## Rattus norvegicus STAGA complex 65 subunit gamma (Supt7l)

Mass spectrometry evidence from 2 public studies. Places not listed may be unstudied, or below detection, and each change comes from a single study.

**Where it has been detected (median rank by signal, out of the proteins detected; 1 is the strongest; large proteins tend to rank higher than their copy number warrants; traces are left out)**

INS-1E cells; no. 5200 of 10000 (1 study)

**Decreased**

thapsigargin 200 nM (24 h) vs untreated [rat INS-1E insulinoma cells]: 1.9x (n=2)

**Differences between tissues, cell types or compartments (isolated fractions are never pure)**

nucleus vs total lysate [Rattus norvegicus INS-1E cells]: 1.9x lower (n=3)